Cer 20:0;O2/20:0;O

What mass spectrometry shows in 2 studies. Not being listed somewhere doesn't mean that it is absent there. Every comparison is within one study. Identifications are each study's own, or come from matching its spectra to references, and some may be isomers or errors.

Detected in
- liver (Mus musculus); 1 study

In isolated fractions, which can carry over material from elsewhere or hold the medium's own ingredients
- skeletal muscle, mitochondria (Mus musculus); 1 study

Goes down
- LPS (5 h) vs vehicle [liver of pregnant mice at gestational day 17]: 1.6-fold (n=7)